**Homo sapiens CRIPTO, Protein Cripto**

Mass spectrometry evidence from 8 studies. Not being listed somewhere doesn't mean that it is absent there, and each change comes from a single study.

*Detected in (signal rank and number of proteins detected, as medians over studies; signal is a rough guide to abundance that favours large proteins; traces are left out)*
- cerebrospinal fluid; no. 610 of 1200 (2 studies, 400 to 830)
- iPSC-derived cardiomyocytes; no. 3900 of 11000 (1 study)
- induced pluripotent stem cells; no. 4200 of 7600 (4 studies, 1300 to 5100)

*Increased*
- iPSC 201B7 vs parental dermal fibroblasts [human induced pluripotent stem cells 201B7 vs human dermal fibroblasts HDF1388 in culture]: quantified only in iPSC (n=3)

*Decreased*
- induced hepatocytes vs iPSCs, both control [induced hepatocytes differentiated from human iPSCs in culture vs human induced pluripotent stem cells]: quantified only in iPSC control (n=5)
- day 1 vs day 0 of neuronal differentiation [H9 human embryonic stem cells differentiating into induced neurons by NGN2 induction]: 3.6-fold (n=2)
- day 2 vs day 0 of neuronal differentiation [H9 human embryonic stem cells differentiating into induced neurons by NGN2 induction]: 21-fold (n=2)
- day 4 vs day 0 of neuronal differentiation [H9 human embryonic stem cells differentiating into induced neurons by NGN2 induction]: 42-fold (n=2)
- day 6 vs day 0 of neuronal differentiation [H9 human embryonic stem cells differentiating into induced neurons by NGN2 induction]: 62-fold (n=2); this study has 2 more such comparisons
- iPSC-derived endothelial cells (day 21) vs undifferentiated iPSCs [human iPSC-derived endothelial cells vs human induced pluripotent stem cells]: quantified only in iPSC (n=3)